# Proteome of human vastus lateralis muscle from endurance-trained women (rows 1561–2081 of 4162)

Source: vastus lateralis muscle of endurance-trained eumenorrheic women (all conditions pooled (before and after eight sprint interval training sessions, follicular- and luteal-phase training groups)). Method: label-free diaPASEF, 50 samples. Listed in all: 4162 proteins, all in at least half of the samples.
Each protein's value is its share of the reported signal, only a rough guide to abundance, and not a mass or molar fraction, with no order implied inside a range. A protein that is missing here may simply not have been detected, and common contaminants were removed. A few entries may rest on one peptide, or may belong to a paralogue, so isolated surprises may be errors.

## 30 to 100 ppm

| Gene name | Name |
| --- | --- |
| AARS1 | Alanine--tRNA ligase, cytoplasmic |
| ACSF2 | Medium-chain acyl-CoA ligase ACSF2, mitochondrial |
| ACTG1 | Actin, cytoplasmic 2 |
| AHSA1 | Activator of 90 kDa heat shock protein ATPase homolog 1 |
| AKR1C2 | Aldo-keto reductase family 1 member C2 |
| ANK2 | Ankyrin-2 |
| AP2A1 | AP-2 complex subunit alpha-1 |
| AP2B1 | AP-2 complex subunit beta |
| APOC1 | Apolipoprotein C-I |
| ARL1 | ADP-ribosylation factor-like protein 1 |
| ARPC3 | Actin-related protein 2/3 complex subunit 3 |
| ASPA | Aspartoacylase |
| ASPH | Aspartyl/asparaginyl beta-hydroxylase |
| ATP1A4 | Sodium/potassium-transporting ATPase subunit alpha-4 |
| ATP1B4 | Protein ATP1B4 |
| ATP6V1G1 | V-type proton ATPase subunit G 1 |
| BPNT1 | 3'(2'),5'-bisphosphate nucleotidase 1 |
| BZW1 | eIF5-mimic protein 2 |
| C4A | Complement C4-A |
| CACNG1 | Voltage-dependent calcium channel gamma-1 subunit |
| CARM1 | Histone-arginine methyltransferase CARM1 |
| CARNS1 | Carnosine synthase 1 |
| CEPT1 | Choline/ethanolaminephosphotransferase 1 |
| CFB | Complement factor B |
| CFH | Complement factor H |
| CHCHD7 | Coiled-coil-helix-coiled-coil-helix domain-containing protein 7 |
| CHMP4B | Charged multivesicular body protein 4b |
| CHP1 | Calcineurin B homologous protein 1 |
| CLUH | Clustered mitochondria protein homolog |
| COA4 | Cytochrome c oxidase assembly factor 4 homolog, mitochondrial |
| COL4A3 | Collagen alpha-3(IV) chain |
| COPB2 | Coatomer subunit beta' |
| COPS6 | COP9 signalosome complex subunit 6 |
| CPNE1 | Copine-1 |
| CRBN | Protein cereblon |
| CRYL1 | Lambda-crystallin homolog |
| CTSG | Cathepsin G |
| CYGB | Cytoglobin |
| DEPTOR | DEP domain-containing mTOR-interacting protein |
| DNAJC11 | DnaJ homolog subfamily C member 11 |
| DNAJC19 | Mitochondrial import inner membrane translocase subunit TIM14 |
| DSTN | Destrin |
| DUSP29 | Dual specificity phosphatase 29 |
| EHD4 | EH domain-containing protein 4 |
| EIF2A | Eukaryotic translation initiation factor 2A |
| EIF2B3 | Translation initiation factor eIF2B subunit gamma |
| EIF2S2 | Eukaryotic translation initiation factor 2 subunit 2 |
| EIF3H | Eukaryotic translation initiation factor 3 subunit H |
| EIF4EBP1 | Eukaryotic translation initiation factor 4E-binding protein 1 |
| ENOPH1 | Enolase-phosphatase E1 |
| ESYT1 | Extended synaptotagmin-1 |
| ETFRF1 | Electron transfer flavoprotein regulatory factor 1 |
| FAM136A | Protein FAM136A |
| FAM240C | Protein FAM240C |
| FKBP2 | Peptidyl-prolyl cis-trans isomerase FKBP2 |
| FLII | Protein flightless-1 homolog |
| FLOT2 | Flotillin-2 |
| FRMD3 | FERM domain-containing protein 3 |
| GAA | Lysosomal alpha-glucosidase |
| GABARAPL2 | Gamma-aminobutyric acid receptor-associated protein-like 2 |
| GARS1 | Glycine--tRNA ligase |
| GLRX5 | Glutaredoxin-related protein 5, mitochondrial |
| GMPR2 | GMP reductase 2 |
| GPHN | Gephyrin |
| GPT2 | Alanine aminotransferase 2 |
| GSPT1 | Eukaryotic peptide chain release factor GTP-binding subunit ERF3A |
| H1-10 | Histone H1.10 |
| HMGB1 | High mobility group protein B1 |
| HMGCS2 | Hydroxymethylglutaryl-CoA synthase, mitochondrial |
| HNRNPA0 | Heterogeneous nuclear ribonucleoprotein A0 |
| HNRNPAB | Heterogeneous nuclear ribonucleoprotein A/B |
| HPRT1 | Hypoxanthine-guanine phosphoribosyltransferase |
| HRG | Histidine-rich glycoprotein |
| IDI1 | Isopentenyl-diphosphate Delta-isomerase 1 |
| IGHV1-69D/IGHV1-3/IGHV1-69/… | Immunoglobulin heavy variable 1-69D |
| IGHV3-49 | Immunoglobulin heavy variable 3-49 |
| IGKV3-20 | Immunoglobulin kappa variable 3-20 |
| IL18 | Interleukin-18 |
| ITGB1BP2 | Integrin beta-1-binding protein 2 |
| KIF2C | Kinesin-like protein KIF2C |
| KLC1 | Kinesin light chain 1 |
| KPNA6 | Importin subunit alpha-7 |
| KTN1 | Kinectin |
| LACTB2 | Endoribonuclease LACTB2 |
| LAMA4 | Laminin subunit alpha-4 |
| LAMA5 | Laminin subunit alpha-5 |
| LAMP2 | Lysosome-associated membrane glycoprotein 2 |
| LARP7 | La-related protein 7 |
| LMAN1 | Protein ERGIC-53 |
| LMOD2 | Leiomodin-2 |
| LYPLAL1 | Lysophospholipase-like protein 1 |
| LZIC | Protein LZIC |
| MACROH2A1 | Core histone macro-H2A.1 |
| MAGT1 | Dolichyl-diphosphooligosaccharide--protein glycosyltransferase subunit MAGT1 |
| METAP1 | Methionine aminopeptidase 1 |
| MIEN1 | Migration and invasion enhancer 1 |
| MRPL13 | Large ribosomal subunit protein uL13m |
| MRPL15 | Large ribosomal subunit protein uL15m |
| MRPL19 | Large ribosomal subunit protein bL19m |
| MRPL34 | Large ribosomal subunit protein bL34m |
| MRPL37 | Large ribosomal subunit protein mL37 |
| MRPL39 | Large ribosomal subunit protein mL39 |
| MRPL4 | Large ribosomal subunit protein uL4m |
| MRPL44 | Large ribosomal subunit protein mL44 |
| MRPL48 | Large ribosomal subunit protein mL48 |
| MRPS2 | Small ribosomal subunit protein uS2m |
| MRPS27 | Small ribosomal subunit protein mS27 |
| MRPS28 | Small ribosomal subunit protein bS1m |
| MSI2 | RNA-binding protein Musashi homolog 2 |
| MT-ND6 | NADH-ubiquinone oxidoreductase chain 6 |
| MTARC2 | Mitochondrial amidoxime reducing component 2 |
| MTFP1 | Mitochondrial fission process protein 1 |
| MTM1 | Myotubularin |
| MTRES1 | Mitochondrial transcription rescue factor 1 |
| MYADM | Myeloid-associated differentiation marker |
| MYDGF | Myeloid-derived growth factor |
| NAA35 | N-alpha-acetyltransferase 35, NatC auxiliary subunit |
| NAA50 | N-alpha-acetyltransferase 50 |
| NAPG | Gamma-soluble NSF attachment protein |
| NAPRT | Nicotinate phosphoribosyltransferase |
| NEK9 | Serine/threonine-protein kinase Nek9 |
| NFU1 | NFU1 iron-sulfur cluster scaffold homolog, mitochondrial |
| NME1 | Nucleoside diphosphate kinase A |
| NOMO3/NOMO2 | BOS complex subunit NOMO3 |
| PAIP1 | Polyadenylate-binding protein-interacting protein 1 |
| PALMD | Palmdelphin |
| PDCD6 | Programmed cell death protein 6 |
| PDF | Peptide deformylase, mitochondrial |
| PDXK | Pyridoxal kinase |
| PEBP4 | Phosphatidylethanolamine-binding protein 4 |
| PFKFB2 | 6-phosphofructo-2-kinase/fructose-2,6-bisphosphatase 2 |
| PHYKPL | 5-phosphohydroxy-L-lysine phospho-lyase |
| PIN1 | Peptidyl-prolyl cis-trans isomerase NIMA-interacting 1 |
| PITHD1 | PITH domain-containing protein 1 |
| PKIA | cAMP-dependent protein kinase inhibitor alpha |
| PMPCA | Mitochondrial-processing peptidase subunit alpha |
| PPM1A | Protein phosphatase 1A |
| PPP1R12B | Protein phosphatase 1 regulatory subunit 12B |
| PPP2R5D | Serine/threonine-protein phosphatase 2A 56 kDa regulatory subunit delta isoform |
| PREB | Guanine nucleotide-exchange factor SEC12 |
| PRKAB2 | 5'-AMP-activated protein kinase subunit beta-2 |
| PRKCQ | Protein kinase C theta type |
| PRKRA | Interferon-inducible double-stranded RNA-dependent protein kinase activator A |
| PRODH | Proline dehydrogenase 1, mitochondrial |
| PRPS1 | Ribose-phosphate pyrophosphokinase 1 |
| PRR33 | Proline-rich protein 33 |
| PTGR3 | Prostaglandin reductase 3 |
| PYGL | Glycogen phosphorylase, liver form |
| RAB5B | Ras-related protein Rab-5B |
| RAB5C | Ras-related protein Rab-5C |
| RBP1 | Retinol-binding protein 1 |
| RPL18 | Large ribosomal subunit protein eL18 |
| RPL24 | Large ribosomal subunit protein eL24 |
| RPL39/RPL39P5 | Large ribosomal subunit protein eL39 |
| RPL3L | Ribosomal protein uL3-like |
| RPS27 | Small ribosomal subunit protein eS27 |
| RRAGA | Ras-related GTP-binding protein A |
| RTRAF | RNA transcription, translation and transport factor protein |
| RUVBL2 | RuvB-like 2 |
| SAR1A | Small COPII coat GTPase SAR1A |
| SDHD | Succinate dehydrogenase [ubiquinone] cytochrome b small subunit, mitochondrial |
| SEC23A | Protein transport protein Sec23A |
| SERPINC1 | Antithrombin-III |
| SERPINF1 | Pigment epithelium-derived factor |
| SF3B2 | Splicing factor 3B subunit 2 |
| SFPQ | Splicing factor, proline- and glutamine-rich |
| SFXN3 | Sideroflexin-3 |
| SH3GLB1 | Endophilin-B1 |
| SIRT3 | NAD-dependent protein deacetylase sirtuin-3, mitochondrial |
| SLC25A42 | Mitochondrial coenzyme A transporter SLC25A42 |
| SLC27A1 | Long-chain fatty acid transport protein 1 |
| SLC2A1 | Solute carrier family 2, facilitated glucose transporter member 1 |
| SLC37A4 | Glucose-6-phosphate exchanger SLC37A4 |
| SMYD5 | Protein-lysine N-trimethyltransferase SMYD5 |
| SNRPB/SNRPN | Small nuclear ribonucleoprotein-associated proteins B and B' |
| SQSTM1 | Sequestosome-1 |
| SRI | Sorcin |
| SRPRA | Signal recognition particle receptor subunit alpha |
| SSB | Lupus La protein |
| STEAP4 | Metalloreductase STEAP4 |
| SUPV3L1 | ATP-dependent RNA helicase SUPV3L1, mitochondrial |
| TACC2 | Transforming acidic coiled-coil-containing protein 2 |
| TARS1 | Threonine--tRNA ligase 1, cytoplasmic |
| TATDN1 | Deoxyribonuclease TATDN1 |
| TBC1D24 | TBC1 domain family member 24 |
| TBC1D4 | TBC1 domain family member 4 |
| TFAM | Transcription factor A, mitochondrial |
| THY1 | Thy-1 membrane glycoprotein |
| TMEM70 | Transmembrane protein 70, mitochondrial |
| TMPO | Lamina-associated polypeptide 2, isoform alpha |
| TMX3 | Protein disulfide-isomerase TMX3 |
| TPP2 | Tripeptidyl-peptidase 2 |
| TUBA1C | Tubulin alpha-1C chain |
| TUBA3C/TUBA3D | Tubulin alpha-3C chain |
| TXNL1 | Thioredoxin-like protein 1 |
| UBAP2L | Ubiquitin-associated protein 2-like |
| UBE2G1 | Ubiquitin-conjugating enzyme E2 G1 |
| UFL1 | E3 UFM1-protein ligase 1 |
| UNG | Uracil-DNA glycosylase |
| UQCC1 | Ubiquinol-cytochrome c reductase complex assembly factor 1 |
| UQCC2 | Ubiquinol-cytochrome c reductase complex assembly factor 2 |
| VAT1 | Synaptic vesicle membrane protein VAT-1 homolog |
| VCAN | Versican core protein |
| WBP11 | WW domain-binding protein 11 |
| XRN1 | 5'-3' exoribonuclease 1 |
| YKT6 | Synaptobrevin homolog YKT6 |
| ZYX | Zyxin |

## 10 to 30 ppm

| Gene | Description |
| --- | --- |
| ABCF2 | ATP-binding cassette sub-family F member 2 |
| ABCF3 | ATP-binding cassette sub-family F member 3 |
| ABHD16A | Phosphatidylserine lipase ABHD16A |
| ABLIM1 | Actin-binding LIM protein 1 |
| ACACB | Acetyl-CoA carboxylase 2 |
| ACSS2 | Acetyl-coenzyme A synthetase, cytoplasmic |
| ADH1B | All-trans-retinol dehydrogenase [NAD(+)] ADH1B |
| AGK | Acylglycerol kinase, mitochondrial |
| AGMAT | Guanidino acid hydrolase, mitochondrial |
| AGPAT1 | 1-acyl-sn-glycerol-3-phosphate acyltransferase alpha |
| AKAP12 | A-kinase anchor protein 12 |
| AKT2 | RAC-beta serine/threonine-protein kinase |
| ANP32A | Acidic leucine-rich nuclear phosphoprotein 32 family member A |
| AP1G1 | AP-1 complex subunit gamma-1 |
| APCS | Serum amyloid P-component |
| APMAP | Adipocyte plasma membrane-associated protein |
| APOC2 | Apolipoprotein C-II |
| ARCN1 | Coatomer subunit delta |
| ARF6 | ADP-ribosylation factor 6 |
| ARHGDIB | Rho GDP-dissociation inhibitor 2 |
| ARHGEF7 | Rho guanine nucleotide exchange factor 7 |
| ARMC1 | Armadillo repeat-containing protein 1 |
| ARMCX3 | Armadillo repeat-containing X-linked protein 3 |
| ATL2 | Atlastin-2 |
| ATP2B4 | Plasma membrane calcium-transporting ATPase 4 |
| ATP6V1H | V-type proton ATPase subunit H |
| ATPAF2 | ATP synthase mitochondrial F1 complex assembly factor 2 |
| AUH | Methylglutaconyl-CoA hydratase, mitochondrial |
| BCKDHA | 2-oxoisovalerate dehydrogenase subunit alpha, mitochondrial |
| BCO2 | Carotenoid-cleaving dioxygenase, mitochondrial |
| BGN | Biglycan |
| BID | BH3-interacting domain death agonist |
| BOLA2 | BolA-like protein 2 |
| C6orf136 | Uncharacterized protein C6orf136 |
| CA4 | Carbonic anhydrase 4 |
| CACYBP | Calcyclin-binding protein |
| CD9 | CD9 antigen |
| CDIPT | CDP-diacylglycerol--inositol 3-phosphatidyltransferase |
| CDK5RAP3 | CDK5 regulatory subunit-associated protein 3 |
| CELF1 | CUGBP Elav-like family member 1 |
| CHMP2B | Charged multivesicular body protein 2b |
| CHMP3 | Charged multivesicular body protein 3 |
| CISD2 | CDGSH iron-sulfur domain-containing protein 2 |
| CKMT1A | Creatine kinase U-type, mitochondrial |
| CLASP1 | CLIP-associating protein 1 |
| CLTB | Clathrin light chain B |
| COMMD10 | COMM domain-containing protein 10 |
| COQ10B | Coenzyme Q-binding protein COQ10 homolog B, mitochondrial |
| COX19 | Cytochrome c oxidase assembly protein COX19 |
| CPNE3 | Copine-3 |
| CRADD | Death domain-containing protein CRADD |
| CRYM | Ketimine reductase mu-crystallin |
| CSNK1A1 | Casein kinase I isoform alpha |
| CSNK2A1 | Casein kinase II subunit alpha |
| CTDNEP1 | CTD nuclear envelope phosphatase 1 |
| CTTN | Src substrate cortactin |
| CUL2 | Cullin-2 |
| CYLD | Ubiquitin carboxyl-terminal hydrolase CYLD |
| DBT | Lipoamide acyltransferase component of branched-chain alpha-keto acid dehydrogenase complex, mitochondrial |
| DDI2 | Protein DDI1 homolog 2 |
| DHCR24 | Delta(24)-sterol reductase |
| DNAJB11 | DnaJ homolog subfamily B member 11 |
| DNAJB6 | DnaJ homolog subfamily B member 6 |
| DPP9 | Dipeptidyl peptidase 9 |
| DRG1 | Developmentally-regulated GTP-binding protein 1 |
| DRG2 | Developmentally-regulated GTP-binding protein 2 |
| DST | Dystonin |
| DYNC1LI1 | Cytoplasmic dynein 1 light intermediate chain 1 |
| DYNLL2 | Dynein light chain 2, cytoplasmic |
| EEA1 | Early endosome antigen 1 |
| EHD1 | EH domain-containing protein 1 |
| EIF2S3 | Eukaryotic translation initiation factor 2 subunit 3 |
| EIF4B | Eukaryotic translation initiation factor 4B |
| EIF5B | Eukaryotic translation initiation factor 5B |
| EMC2 | ER membrane protein complex subunit 2 |
| EMC4 | ER membrane protein complex subunit 4 |
| ENPP7/ENPP4 | Ectonucleotide pyrophosphatase/phosphodiesterase family member 7 |
| ENSA | Alpha-endosulfine |
| EPHX2 | Bifunctional epoxide hydrolase 2 |
| EPS15L1 | Epidermal growth factor receptor substrate 15-like 1 |
| ERAP1 | Endoplasmic reticulum aminopeptidase 1 |
| F13A1 | Coagulation factor XIII A chain |
| FAM114A2 | Protein FAM114A2 |
| FAM120A | Constitutive coactivator of PPAR-gamma-like protein 1 |
| FAM210A | Protein FAM210A |
| FAM210B | Protein FAM210B, mitochondrial |
| FASN | Fatty acid synthase |
| FKBP4 | Peptidyl-prolyl cis-trans isomerase FKBP4 |
| FNTA | Protein farnesyltransferase/geranylgeranyltransferase type-1 subunit alpha |
| FNTB | Protein farnesyltransferase subunit beta |
| FRY | Protein furry homolog |
| FSCN1 | Fascin |
| FSD2 | Fibronectin type III and SPRY domain-containing protein 2 |
| G3BP1 | Ras GTPase-activating protein-binding protein 1 |
| GALK1 | Galactokinase |
| GAPVD1 | GTPase-activating protein and VPS9 domain-containing protein 1 |
| GMPPB | Mannose-1-phosphate guanylyltransferase catalytic subunit beta |
| GNG7 | Guanine nucleotide-binding protein G(I)/G(S)/G(O) subunit gamma-7 |
| GPX3 | Glutathione peroxidase 3 |
| GSS | Glutathione synthetase |
| GUF1 | Translation factor GUF1, mitochondrial |
| HBS1L | HBS1-like protein |
| HCFC1 | Host cell factor 1 |
| HEBP1 | Heme-binding protein 1 |
| HECTD1 | E3 ubiquitin-protein ligase HECTD1 |
| HIKESHI | Protein Hikeshi |
| HMGA1 | High mobility group protein HMG-I/HMG-Y |
| HMGB2 | High mobility group protein B2 |
| HMOX1 | Heme oxygenase 1 |
| HPCAL1/HPCA | Hippocalcin-like protein 1 |
| HSPA12A | Heat shock 70 kDa protein 12A |
| HSPA12B | Heat shock 70 kDa protein 12B |
| IGHV4-61/IGHV4-39/IGHV4-59/… | Immunoglobulin heavy variable 4-61 |
| ILF2 | Interleukin enhancer-binding factor 2 |
| ILF3 | Interleukin enhancer-binding factor 3 |
| IRGQ | Immunity-related GTPase family Q protein |
| KCNJ11 | ATP-sensitive inward rectifier potassium channel 11 |
| KIF1C | Kinesin-like protein KIF1C |
| KYAT1 | Kynurenine--oxoglutarate transaminase 1 |
| L3HYPDH | Trans-3-hydroxy-L-proline dehydratase |
| LCMT1 | Leucine carboxyl methyltransferase 1 |
| LEMD2 | LEM domain-containing protein 2 |
| LMAN2 | Vesicular integral-membrane protein VIP36 |
| LNPEP | Leucyl-cystinyl aminopeptidase |
| LPP | Lipoma-preferred partner |
| LRRC57 | Leucine-rich repeat-containing protein 57 |
| LRRC59 | Leucine-rich repeat-containing protein 59 |
| LSM12 | Protein LSM12 |
| LSM2 | U6 snRNA-associated Sm-like protein LSm2 |
| LTF | Lactotransferrin |
| LYPLA2 | Acyl-protein thioesterase 2 |
| MAIP1 | m-AAA protease-interacting protein 1, mitochondrial |
| MAP1LC3B2/MAP1LC3B | Microtubule-associated protein 1 light chain 3 beta 2 |
| MAP2K2 | Dual specificity mitogen-activated protein kinase kinase 2 |
| MAP2K4 | Dual specificity mitogen-activated protein kinase kinase 4 |
| MAP7D1 | MAP7 domain-containing protein 1 |
| MAPDA | N6-Methyl-AMP deaminase |
| MAPK9 | Mitogen-activated protein kinase 9 |
| MARS1 | Methionine--tRNA ligase, cytoplasmic |
| MECP2 | Methyl-CpG-binding protein 2 |
| METTL26 | Methyltransferase-like 26 |
| MFAP4 | Microfibril-associated glycoprotein 4 |
| MFF | Mitochondrial fission factor |
| MGLL | Monoglyceride lipase |
| MICU1 | Calcium uptake protein 1, mitochondrial |
| MOGS | Mannosyl-oligosaccharide glucosidase |
| MRPL11 | Large ribosomal subunit protein uL11m |
| MRPL20 | Large ribosomal subunit protein bL20m |
| MRPL22 | Large ribosomal subunit protein uL22m |
| MRPL24 | Large ribosomal subunit protein uL24m |
| MRPL3 | Large ribosomal subunit protein uL3m |
| MRPL41 | Large ribosomal subunit protein mL41 |
| MRPL43 | Large ribosomal subunit protein mL43 |
| MRPL49 | Large ribosomal subunit protein mL49 |
| MRPL50 | Large ribosomal subunit protein mL50 |
| MRPL57 | Large ribosomal subunit protein mL63 |
| MRPL9 | Large ribosomal subunit protein bL9m |
| MRPS11 | Small ribosomal subunit protein uS11m |
| MRPS16 | Small ribosomal subunit protein bS16m |
| MRPS18A | Large ribosomal subunit protein mL66 |
| MRPS18B | Small ribosomal subunit protein mS40 |
| MRPS26 | Small ribosomal subunit protein mS26 |
| MRPS33 | Small ribosomal subunit protein mS33 |
| MRPS34 | Small ribosomal subunit protein mS34 |
| MRPS35 | Small ribosomal subunit protein mS35 |
| MTCH1 | Mitochondrial carrier homolog 1 |
| MTDH | Protein LYRIC |
| MUL1 | Mitochondrial ubiquitin ligase activator of NFKB 1 |
| MYO18B | Unconventional myosin-XVIIIb |
| MYOF | Myoferlin |
| NAE1 | NEDD8-activating enzyme E1 regulatory subunit |
| NANS | N-acetylneuraminate-9-phosphate synthase |
| NDUFAF4 | NADH dehydrogenase [ubiquinone] 1 alpha subcomplex assembly factor 4 |
| NDUFAF5 | Arginine-hydroxylase NDUFAF5, mitochondrial |
| NDUFAF6 | NADH dehydrogenase (ubiquinone) complex I, assembly factor 6 |
| NDUFC1 | NADH dehydrogenase [ubiquinone] 1 subunit C1, mitochondrial |
| NEK7 | Serine/threonine-protein kinase Nek7 |
| NFS1 | Cysteine desulfurase |
| NIPSNAP3A | Protein NipSnap homolog 3A |
| NIT1 | Deaminated glutathione amidase |
| NMNAT1 | Nicotinamide/nicotinic acid mononucleotide adenylyltransferase 1 |
| NONO | Non-POU domain-containing octamer-binding protein |
| NPLOC4 | Nuclear protein localization protein 4 homolog |
| NRAS | GTPase NRas |
| NUBP2 | Cytosolic Fe-S cluster assembly factor NUBP2 |
| NUCB1 | Nucleobindin-1 |
| NUDT16 | U8 snoRNA-decapping enzyme |
| NUDT21 | Cleavage and polyadenylation specificity factor subunit 5 |
| NUDT4 | Diphosphoinositol polyphosphate phosphohydrolase 2 |
| NUDT9 | ADP-ribose pyrophosphatase, mitochondrial |
| NUP62 | Nuclear pore glycoprotein p62 |
| OMA1 | Metalloendopeptidase OMA1, mitochondrial |
| OTUD6B | Deubiquitinase OTUD6B |
| OXA1L | Mitochondrial inner membrane protein OXA1L |
| OXSM | 3-oxoacyl-[acyl-carrier-protein] synthase, mitochondrial |
| PAFAH1B3 | Platelet-activating factor acetylhydrolase IB subunit alpha1 |
| PAK2 | Serine/threonine-protein kinase PAK 2 |
| PBDC1 | Protein PBDC1 |
| PCTP | Phosphatidylcholine transfer protein |
| PDK1 | [Pyruvate dehydrogenase (acetyl-transferring)] kinase isozyme 1, mitochondrial |
| PDK2 | [Pyruvate dehydrogenase (acetyl-transferring)] kinase isozyme 2, mitochondrial |
| PDK4 | [Pyruvate dehydrogenase (acetyl-transferring)] kinase isozyme 4, mitochondrial |
| PFDN2 | Prefoldin subunit 2 |
| PFDN4 | Prefoldin subunit 4 |
| PFDN5 | Prefoldin subunit 5 |
| PFDN6 | Prefoldin subunit 6 |
| PGM2L1 | Glucose 1,6-bisphosphate synthase |
| PHKA2 | Phosphorylase b kinase regulatory subunit alpha, liver isoform |
| PIGBOS1 | Protein PIGBOS1 |
| PLD3 | 5'-3' exonuclease PLD3 |
| PMM2 | Phosphomannomutase 2 |
| PMPCB | Mitochondrial-processing peptidase subunit beta |
| PPIH | Peptidyl-prolyl cis-trans isomerase H |
| PPIL1 | Peptidyl-prolyl cis-trans isomerase-like 1 |
| PPM1B | Protein phosphatase 1B |
| PPP1CC | Serine/threonine-protein phosphatase PP1-gamma catalytic subunit |
| PPP1R2 | Protein phosphatase inhibitor 2 |
| PPP2R5E | Serine/threonine-protein phosphatase 2A 56 kDa regulatory subunit epsilon isoform |
| PRDX4 | Peroxiredoxin-4 |
| PRPSAP1 | Phosphoribosyl pyrophosphate synthase-associated protein 1 |
| PRPSAP2 | Phosphoribosyl pyrophosphate synthase-associated protein 2 |
| PSMB7 | Proteasome subunit beta type-7 |
| PSMD5 | 26S proteasome non-ATPase regulatory subunit 5 |
| PTCD3 | Small ribosomal subunit protein mS39 |
| PTGR1 | Prostaglandin reductase 1 |
| PTPMT1 | Phosphatidylglycerophosphatase and protein-tyrosine phosphatase 1 |
| QKI | KH domain-containing RNA-binding protein QKI |
| QTRT1 | Queuine tRNA-ribosyltransferase catalytic subunit 1 |
| RAB14 | Ras-related protein Rab-14 |
| RABGGTA | Geranylgeranyl transferase type-2 subunit alpha |
| RALA | Ras-related protein Ral-A |
| RAP2B | Ras-related protein Rap-2b |
| RBP4 | Retinol-binding protein 4 |
| RHAG | Ammonium transporter Rh type A |
| RPA3 | Replication protein A 14 kDa subunit |
| RPIA | Ribose-5-phosphate isomerase |
| RPL28 | Large ribosomal subunit protein eL28 |
| RPL30 | Large ribosomal subunit protein eL30 |
| RPL32 | Large ribosomal subunit protein eL32 |
| RPL8 | Large ribosomal subunit protein uL2 |
| RPS17 | Small ribosomal subunit protein eS17 |
| RPS21 | Small ribosomal subunit protein eS21 |
| RPS26 | Small ribosomal subunit protein eS26 |
| RRAD | GTP-binding protein RAD |
| RRAS | Ras-related protein R-Ras |
| RUFY1 | RUN and FYVE domain-containing protein 1 |
| RYR2 | Ryanodine receptor 2 |
| S100A11 | Protein S100-A11 |
| SARNP | SAP domain-containing ribonucleoprotein |
| SCFD1 | Sec1 family domain-containing protein 1 |
| SCO1 | Protein SCO1 homolog, mitochondrial |
| SEC11A | Signal peptidase complex catalytic subunit SEC11A |
| SEC31A | Protein transport protein Sec31A |
| SEPTIN2 | Septin-2 |
| SEPTIN7 | Septin-7 |
| SERBP1 | SERPINE1 mRNA-binding protein 1 |
| SGTA | Small glutamine-rich tetratricopeptide repeat-containing protein alpha |
| SH3BGRL | Adapter SH3BGRL |
| SHMT1 | Serine hydroxymethyltransferase, cytosolic |
| SHMT2 | Serine hydroxymethyltransferase, mitochondrial |
| SLC12A2 | Solute carrier family 12 member 2 |
| SLC25A1 | Tricarboxylate transport protein, mitochondrial |
| SLC29A1 | Equilibrative nucleoside transporter 1 |
| SNF8 | Vacuolar-sorting protein SNF8 |
| SNX6 | Sorting nexin-6 |
| SORBS2 | Sorbin and SH3 domain-containing protein 2 |
| SPTA1 | Spectrin alpha chain, erythrocytic 1 |
| STAT3 | Signal transducer and activator of transcription 3 |
| STAU2 | Double-stranded RNA-binding protein Staufen homolog 2 |
| SUGT1 | Protein SGT1 homolog |
| SUN2 | SUN domain-containing protein 2 |
| SURF4 | Surfeit locus protein 4 |
| TACO1 | Translational activator of cytochrome c oxidase 1 |
| TANGO2 | Transport and Golgi organization protein 2 homolog |
| TARS3 | Threonine--tRNA ligase 2, cytoplasmic |
| TBC1D17 | TBC1 domain family member 17 |
| TECRL | Trans-2,3-enoyl-CoA reductase-like |
| TFG | Protein TFG |
| THNSL1 | Threonine synthase-like 1 |
| THOC2 | THO complex subunit 2 |
| THOP1 | Thimet oligopeptidase |
| TIMM22 | Mitochondrial import inner membrane translocase subunit Tim22 |
| TIMM23 | Mitochondrial import inner membrane translocase subunit Tim23 |
| TIMM8B | Mitochondrial import inner membrane translocase subunit Tim8 B |
| TIMM9 | Mitochondrial import inner membrane translocase subunit Tim9 |
| TIPRL | TIP41-like protein |
| TMBIM6 | Bax inhibitor 1 |
| TMCO1 | Calcium load-activated calcium channel |
| TMEM14C | Transmembrane protein 14C |
| TMEM167A | Protein kish-A |
| TMX1 | Thioredoxin-related transmembrane protein 1 |
| TOM1L2 | TOM1-like protein 2 |
| TP53I3 | Quinone oxidoreductase PIG3 |
| TRAPPC3 | Trafficking protein particle complex subunit 3 |
| TRIM25 | E3 ubiquitin/ISG15 ligase TRIM25 |
| TRIM54 | Tripartite motif-containing protein 54 |
| TSG101 | Tumor susceptibility gene 101 protein |
| TSTD1 | Thiosulfate:glutathione sulfurtransferase |
| TXN2 | Thioredoxin, mitochondrial |
| TYMP | Thymidine phosphorylase |
| U2AF2 | Splicing factor U2AF 65 kDa subunit |
| UBE2I | SUMO-conjugating enzyme UBC9 |
| UBE3A | Ubiquitin-protein ligase E3A |
| UBE3C | Ubiquitin-protein ligase E3C |
| UBL4A | Ubiquitin-like protein 4A |
| UBR4 | E3 ubiquitin-protein ligase UBR4 |
| UPF1 | Regulator of nonsense transcripts 1 |
| UROD | Uroporphyrinogen decarboxylase |
| USP47 | Ubiquitin carboxyl-terminal hydrolase 47 |
| USP9Y | Ubiquitin carboxyl-terminal hydrolase 9Y |
| VPS26A | Vacuolar protein sorting-associated protein 26A |
| YARS1 | Tyrosine--tRNA ligase, cytoplasmic |
| YARS2 | Tyrosine--tRNA ligase, mitochondrial |
| YME1L1 | ATP-dependent zinc metalloprotease YME1L1 |